# Danio rerio pts (6-pyruvoyl tetrahydrobiopterin synthase)

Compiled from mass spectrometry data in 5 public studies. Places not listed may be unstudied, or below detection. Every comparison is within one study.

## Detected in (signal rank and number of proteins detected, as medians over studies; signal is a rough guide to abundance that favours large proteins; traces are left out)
larval trunk [no. 1300 of 5700 (1 study)]
gastrointestinal tract [no. 730 of 1700 (1 study)]
larva [no. 2100 of 6000 (1 study)]
liver [no. 2600 of 5200 (1 study)]
PAC2 cells [no. 4000 of 6400 (1 study)]